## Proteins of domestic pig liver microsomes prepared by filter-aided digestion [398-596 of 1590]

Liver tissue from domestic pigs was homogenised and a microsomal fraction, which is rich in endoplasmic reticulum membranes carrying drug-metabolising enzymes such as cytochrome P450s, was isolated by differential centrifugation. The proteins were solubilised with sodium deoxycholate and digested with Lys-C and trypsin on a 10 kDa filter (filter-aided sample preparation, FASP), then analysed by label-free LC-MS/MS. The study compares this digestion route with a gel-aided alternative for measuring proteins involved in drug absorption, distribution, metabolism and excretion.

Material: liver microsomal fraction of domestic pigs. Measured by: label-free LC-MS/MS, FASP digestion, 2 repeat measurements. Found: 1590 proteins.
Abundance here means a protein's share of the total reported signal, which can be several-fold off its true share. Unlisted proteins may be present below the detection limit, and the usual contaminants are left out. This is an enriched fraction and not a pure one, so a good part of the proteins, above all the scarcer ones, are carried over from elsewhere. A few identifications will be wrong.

Tetraspanin (CD81) [A7WLI1]: 0.036%; 26S protease regulatory subunit 7 (PSMC2) [A0A287BR45]: 0.036%; Glutamine--fructose-6-phosphate aminotransferase (GFPT1) [A0A286ZUW0]: 0.036%; 4-aminobutyrate aminotransferase, mitochondrial (ABAT) [P80147]: 0.035%; Acyl-CoA-binding protein (DBI) [P12026]: 0.035%; Succinate dehydrogenase [ubiquinone] iron-sulfur subunit, mitochondrial (SDHB) [Q007T0]: 0.035%; Uncharacterized protein (PRPS1) [F2Z572]: 0.035%; Receptor expression-enhancing protein (REEP6) [I3LNY0]: 0.035%; Nucleolin (NCL) [F1SMV6]: 0.034%; Delta-aminolevulinic acid dehydratase (ALAD) [A0A287BGW4]: 0.034%; Heterogeneous nuclear ribonucleoprotein F (HNRNPF) [A0A287A9H4]: 0.034%; Arylacetamide deacetylase (LOC100623616) [A0A287AXR4]: 0.034%; Heterogeneous nuclear ribonucleoprotein M (HNRNPM) [A0A286ZJK2]: 0.034%; Dicarbonyl and L-xylulose reductase (DCXR) [A0A286ZQ44]: 0.034%; Eukaryotic translation elongation factor 1 delta (EEF1D) [A0A287ANN7]: 0.034%; 26S proteasome non-ATPase regulatory subunit 4 (PSMD4) [A0A288CG47]: 0.034%; Elongation factor Tu GTP binding domain containing 2 (EFTUD2) [F1RQZ9]: 0.033%; 60S ribosomal protein L18a (RPL18A) [A0A287APR1]: 0.033%; Carnitine O-palmitoyltransferase 2, mitochondrial precursor (CPT2) [F1S764]: 0.033%; Dihydropteridine reductase (QDPR) [Q8MJ30]: 0.033%; Platelet glycoprotein 4 (LOC100511343) [I3LMQ0]: 0.032%; Proteasome 26S subunit, non-ATPase 14 (PSMD14) [F1RPQ3]: 0.032%; Integrin beta-1 (ITGB1) [Q9GLP0]: 0.032%; UDP-glucuronosyltransferase (LOC100624788) [A0A287B562]: 0.032%; Thioredoxin domain containing 5 (TXNDC5) [A0A287ARZ1]: 0.032%; ATP binding cassette subfamily B member 11 (ABCB11) [A0A287BL14]: 0.032%.
Acetyl-CoA acetyltransferase 2 (ACAT2) [F1SB62]: 0.032%; 26S protease regulatory subunit 4 (PSMC1) [F2Z5J1]: 0.032%; Pre-mRNA processing factor 8 (PRPF8) [F1RHH8]: 0.032%; 17beta-estradiol 17-dehydrogenase (LOC110261008) [A0A287A4X5]: 0.032%; Aconitate hydratase, mitochondrial (ACO2) [P16276]: 0.032%; Surfeit 4 (SURF4) [A0A286ZQW5]: 0.031%; Dehydrogenase/reductase 1 (DHRS1) [F1SGQ0]: 0.031%; Heterogeneous nuclear ribonucleoprotein K (HNRNPK) [A0A287B646]: 0.031%; APOBEC1 complementation factor (A1CF) [F1SD00]: 0.031%; Ribosomal protein S15a (RPS15A) [A0A287ADE6]: 0.031%; Proteasome 26S subunit, ATPase 6 (PSMC6) [A0A287BG14]: 0.031%; 3-hydroxyisobutyrate dehydrogenase (HIBADH) [F1SHU0]: 0.031%; Vesicle amine transport 1 (VAT1) [I3L9V2]: 0.031%; G protein subunit beta 2 (GNB2) [F2Z4Z8]: 0.03%; Solute carrier family 25 member 4 (SLC25A4) [F1RZQ6]: 0.03%; Erythrocyte membrane protein band 4.1 (EPB41) [A0A287ANL7]: 0.03%; Coatomer subunit gamma (COPG1) [F1SPF9]: 0.03%; Dolichyl-diphosphooligosaccharide--protein glycosyltransferase subunit 1 (RPN1) [Q9GMB0]: 0.03%; Hydroxymethylglutaryl-CoA synthase, mitochondrial (HMGCS2) [O02734]: 0.03%; Uncharacterized protein (A0A286ZQF6): 0.03%; Glycerol-3-phosphate dehydrogenase (GPD1) [A0A286ZI55]: 0.03%; Haptoglobin (HP) [Q8SPS7]: 0.03%; Dimethylglycine dehydrogenase (DMGDH) [A0A287AN11]: 0.029%; Antiviral innate immune response receptor RIG-I (RIGI) [Q9GLV6]: 0.029%; Beta-glucuronidase (GUSB) [Q4FAT7]: 0.029%; Proteasome 26S subunit, ATPase 3 (PSMC3) [F1SID4]: 0.029%.
Small ribosomal subunit protein uS4 (RPS9) [Q29197]: 0.029%; Coatomer subunit beta (COPB1) [D2SW95]: 0.029%; DJ-1 protein (PARK7) [Q0R678]: 0.029%; Uncharacterized protein (SEC23A) [F1SHL3]: 0.029%; Poly(A) binding protein cytoplasmic 1 (PABPC1) [F2Z557]: 0.029%; Very-long-chain (3R)-3-hydroxyacyl-CoA dehydratase (HACD3) [F1SJK6]: 0.028%; Eukaryotic translation initiation factor 3 subunit M (EIF3M) [F1SGR0]: 0.028%; Asialoglycoprotein receptor 2 (ASGR2) [F1RF46]: 0.028%; Sulfide:quinone oxidoreductase, mitochondrial (SQOR) [A0A286ZL94]: 0.028%; Acyl-CoA dehydrogenase very long chain (ACADVL) [F1ST43]: 0.028%; Heterogeneous nuclear ribonucleoprotein H1 (HNRNPH1) [I3L816]: 0.028%; Peptidylprolyl isomerase (FKBP11) [F1SPN1]: 0.028%; Transmembrane p24 trafficking protein 9 (TMED9) [F1S3E0]: 0.028%; Phosphoglycerate mutase (PGAM1) [A0A287AJQ2]: 0.028%; Filamin B (FLNB) [A0A287AHQ3]: 0.028%; Peroxiredoxin-5, mitochondrial (PRDX5) [F1RQP0]: 0.028%; Dihydropyrimidinase like 2 (DPYSL2) [F1RJT3]: 0.028%; Heterogeneous nuclear ribonucleoproteins C1/C2 isoform 2 (HNRNPC) [A0A287AJY0]: 0.028%; Redox-regulatory protein FAM213A isoform 2 (FAM213A) [A0A287ACV7]: 0.027%; Eukaryotic translation initiation factor 3 subunit A (EIF3A) [F1S4P6]: 0.027%; Small nuclear ribonucleoprotein U5 subunit 200 (SNRNP200) [K9J4V0]: 0.027%; Histone H2A (H2AFV) [F2Z5P1]: 0.027%; Eukaryotic initiation factor 4A-I (EIF4A1) [A6M928]: 0.027%; Phylloquinone omega-hydroxylase CYP4F2-like (LOC110259328) [A0A287BRK6]: 0.027%; Erythrocyte band 7 integral membrane protein isoform a (STOM_tv1) [K9J6J2]: 0.027%; Large ribosomal subunit protein uL13 (RPL13A) [Q95307]: 0.027%.
Flavin-containing monooxygenase (FMO5) [F1SDB7]: 0.027%; Elongation factor 1-gamma (EEF1G) [Q29387]: 0.027%; Transglutaminase 2 (TGM2) [F1SDX6]: 0.027%; Acetyl-coenzyme A synthetase, cytoplasmic (ACSS2) [F1S4Y0]: 0.027%; Dihydropyrimidine dehydrogenase [NADP(+)] (DPYD) [Q28943]: 0.027%; Eukaryotic translation initiation factor 2 subunit 3 (EIF2S3) [A0A287BBY0]: 0.026%; Actin-related protein 2-like protein (ACTR2) [B5APU3]: 0.026%; Amylo-alpha-1, 6-glucosidase, 4-alpha-glucanotransferase (AGL) [F1S557]: 0.026%; Small ribosomal subunit protein uS10 (RPS20) [A1XQU9]: 0.026%; RuvB-like helicase (RUVBL1) [F1SPF6]: 0.026%; Proteasome subunit alpha type (PSMA3) [F1SSL6]: 0.026%; Adenylyl cyclase-associated protein (CAP1) [F1SMC0]: 0.026%; 3-keto-steroid reductase (HSD17B7) [A0A287ABG3]: 0.026%; Eukaryotic translation initiation factor 3 subunit L (EIF3L) [F1SKN5]: 0.026%; Transmembrane p24 trafficking protein 4 (TMED4) [F1SSH7]: 0.025%; G protein subunit beta 1 (GNB1) [I3LSK5]: 0.025%; Interleukin enhancer binding factor 3 (ILF3) [K7GL83]: 0.025%; Delta-1-pyrroline-5-carboxylate dehydrogenase, mitochondrial (ALDH4A1) [I3LNB4]: 0.025%; Lysosome membrane protein 2 precursor (SCARB2) [F1RYT3]: 0.025%; Large ribosomal subunit protein eL6 (RPL6) [Q2YGT9]: 0.025%; Uncharacterized protein (PA2G4) [I3LVF5]: 0.025%; Cell division control protein 42 homolog (CDC42) [Q007T2]: 0.025%; 60S ribosomal protein L13 (RPL13) [I3LSD3]: 0.025%; Sulfotransferase (SULT1A3) [I3LLX8]: 0.025%; Proteasome 26S subunit, non-ATPase 3 (PSMD3) [I3LL55]: 0.025%; Ras-related protein Rab-14 (RAB14) [Q52NJ6]: 0.025%.
Hydroxysteroid 17-beta dehydrogenase 12 (HSD17B12) [I3LJY8]: 0.025%; F-actin-capping protein subunit alpha-1 (CAPZA1) [A0PFK5]: 0.024%; Electron transfer flavoprotein-ubiquinone oxidoreductase, mitochondrial (ETFDH) [P55931]: 0.024%; Fructose-bisphosphate aldolase (ALDOA) [A0A286ZYX8]: 0.024%; Eukaryotic initiation factor 4A-II (EIF4A2) [A0A286ZJC3]: 0.024%; Proteasome subunit beta type (PSMB9) [Q2PYM7]: 0.024%; 1,4-alpha-glucan branching enzyme 1 (GBE1) [F1SK65]: 0.024%; Lectin, mannose binding 2 (LMAN2) [F1S3D5]: 0.024%; 26S proteasome non-ATPase regulatory subunit 2 (PSMD2) [A0A287AN02]: 0.024%; Uncharacterized protein (LOC100625049) [I3LDY2]: 0.024%; Annexin (ANXA5) [F2Z5C1]: 0.024%; Glycogen [starch] synthase (GYS2) [A0A287B5W1]: 0.024%; AP complex subunit sigma (AP2S1) [A0A287BIG4]: 0.024%; Protein NDRG2 (NDRG2) [Q001C6]: 0.024%; Protein disulfide isomerase family A member 5 (PDIA5) [F1SQ40]: 0.024%; Dihydrolipoamide acetyltransferase component of pyruvate dehydrogenase complex (PDHX) [F1SGT3]: 0.024%; 2-methoxy-6-polyprenyl-1,4-benzoquinol methylase, mitochondrial (COQ5) [F1RJK0]: 0.024%; UDP-glucuronosyltransferase (LOC100624891) [I3LTQ3]: 0.023%; Solute carrier family 25 member 5 (SLC25A5) [F2Z565]: 0.023%; Carboxylic ester hydrolase (CES3) [I3LEI5]: 0.023%; Complement C4-A precursor (C4A) [F1RQW2]: 0.023%; Sodium/potassium-transporting ATPase subunit beta-1 (ATP1B1) [P05027]: 0.023%; Periostin isoform 1 precursor (POSTN) [A0A286ZN21]: 0.023%; Uncharacterized protein (A0A287A013): 0.023%; Transforming growth factor-beta-induced protein ig-h3 (TGFBI) [O11780]: 0.023%; Mevalonate kinase (MVK) [F1RIS8]: 0.023%.
Fumarylacetoacetase-like C-terminal domain-containing protein (LOC100522130) [A0A287AAP0]: 0.023%; Hydroxyacid oxidase 2 (HAO2) [F1SAZ7]: 0.023%; Guanine nucleotide-binding protein G(i) subunit alpha-2 (GNAI2) [Q06AS6]: 0.022%; Histidine ammonia-lyase (HAL) [F1SQR7]: 0.022%; Cullin associated and neddylation dissociated 1 (CAND1) [F2Z5R6]: 0.022%; 40S ribosomal protein S14 (RPS14) [A0A287BHE7]: 0.022%; Interleukin enhancer binding factor 2 (ILF2) [K7GS49]: 0.022%; Aflatoxin B1 aldehyde reductase member 2 (AKR7A2) [F1SUP1]: 0.022%; Macrophage mannose receptor 1 precursor (MRC1) [K7GPB4]: 0.022%; Alpha-soluble NSF attachment protein (NAPA) [F1RLB6]: 0.022%; Delta(3,5)-Delta(2,4)-dienoyl-CoA isomerase, mitochondrial (ECH1) [A0A287AE42]: 0.022%; Apolipoprotein C-III (APOC3) [P27917]: 0.022%; High density lipoprotein binding protein (HDLBP) [A0A287AWK8]: 0.022%; Hypoxia up-regulated 1 (HYOU1) [A0A286ZIH0]: 0.022%; Proteasome 26S subunit, non-ATPase 12 (PSMD12) [F1RSM2]: 0.021%; Ubiquinone biosynthesis O-methyltransferase, mitochondrial (FAXC) [F1RXY4]: 0.021%; Alcohol dehydrogenase, iron containing 1 (ADHFE1) [F1RTZ1]: 0.021%; Glutamine synthetase (GLUL) [P46410]: 0.021%; Electron transfer flavoprotein subunit beta (ETFB) [Q6UAQ8]: 0.021%; Uncharacterized protein (RPL24) [F2Z5Q2]: 0.021%; Abhydrolase domain containing 14B (ABHD14B) [A0A287A5T1]: 0.021%; Uncharacterized protein (NACA) [K7GNZ3]: 0.021%; Thiol methyltransferase 1A (A0A287A6C1): 0.021%; L-gulonolactone oxidase (GULO) [Q8HXW0]: 0.021%; Inhibitor of carbonic anhydrase (INHCA) [Q29545]: 0.021%; 3-hydroxyanthranilate 3,4-dioxygenase (HAAO) [A0A286ZLU2]: 0.021%.
Tyrosine 3-monooxygenase/tryptophan 5-monooxygenase activation protein theta (YWHAQ) [F1SA98]: 0.02%, seen in 1 of 2; Glycerate kinase (GLYCTK) [F1SIX9]: 0.02%; Calumenin (CALU) [F1SMN1]: 0.02%; Ubiquitin specific peptidase 15 (USP15) [F1SKD5]: 0.02%, seen in 1 of 2; Dehydrogenase E1 and transketolase domain containing 1 (DHTKD1) [A0A287ALM2]: 0.02%; Eukaryotic translation initiation factor 3 subunit H (EIF3H) [F1S1J9]: 0.02%; Ferritin (FTL) [F1RIP3]: 0.02%; Retinol dehydrogenase 11 (all-trans/9-cis/11-cis) (RDH11) [F1SA24]: 0.02%; Serine/arginine-rich splicing factor 1 (SRSF1) [Q3YLA6]: 0.02%; Histone cluster 1 H1 family member e (HIST1H1E) [A0A286ZZB7]: 0.02%; Galactokinase 1 (GALK1) [F1RVY7]: 0.02%; ATP synthase peripheral stalk subunit F6, mitochondrial (ATP5PF) [P13618]: 0.02%; Non-selective voltage-gated ion channel VDAC2 (VDAC2) [Q9MZ15]: 0.02%; EH domain containing 1 (EHD1) [A0A287A229]: 0.02%; Proteasome subunit beta type (PSMB2) [A0A286ZS69]: 0.019%; F-actin-capping protein subunit alpha-2 (CAPZA2) [Q29221]: 0.019%; Maleylacetoacetate isomerase (GSTZ1) [F1S2N0]: 0.019%; Cytosolic non-specific dipeptidase (CNDP2) [F1SNL7]: 0.019%; VPS54, GARP complex subunit (VPS54) [A0A286ZL70]: 0.019%, seen in 1 of 2; Heparin binding growth factor (HDGF) [F1RHJ2]: 0.019%; RNA helicase (LOC100624590) [A0A287BG53]: 0.019%; Apolipoprotein H (APOH) [A0A140TAK8]: 0.019%; Proteasome 26S subunit, non-ATPase 6 (PSMD6) [F1SGF1]: 0.019%; Glycine N-acyltransferase-like protein (LOC100517803) [F1RMF6]: 0.019%; Ubiquinol-cytochrome c reductase core protein 2 (UQCRC2) [F1RPD2]: 0.019%; Ferritin (FTH1) [A0A287AL10]: 0.019%.
Prohibitin-2 (PHB2) [A0A287A7F6]: 0.019%; Peroxiredoxin 4 (PRDX4) [F1SQ01]: 0.019%; Phosphoenolpyruvate carboxykinase, cytosolic [GTP] (PCK1) [A0A4X1UM84]: 0.019%; Proteasome activator complex subunit 1 (PSME1) [Q64L94]: 0.019%; Uncharacterized protein (A0A287A284): 0.019%; High mobility group protein B1 (HMGB1) [P12682]: 0.018%; Acetyl-CoA acetyltransferase 1 (ACAT1) [A0A286ZXW1]: 0.018%; Amine oxidase (LOC100520329) [A0A286ZPA0]: 0.018%; Nicotinamide phosphoribosyltransferase (NAMPT) [Q52I78]: 0.018%; Phenazine biosynthesis like protein domain containing (PBLD) [A0A287A077]: 0.018%; Splicing factor proline and glutamine rich (SFPQ) [A0A287BRG3]: 0.018%; Apolipoprotein A-IV (APOA4) [O46409]: 0.018%; Protein kinase C and casein kinase substrate in neurons 3 (PACSIN3) [F1SIC0]: 0.018%; Biglycan (BGN) [Q9GKQ6]: 0.018%; Small ribosomal subunit protein uS13 (RPS18) [P62272]: 0.018%; Guanidinoacetate N-methyltransferase (GAMT) [A0A286ZU36]: 0.018%; Ubiquitin like modifier activating enzyme 1 (UBA1) [K7GRY0]: 0.018%.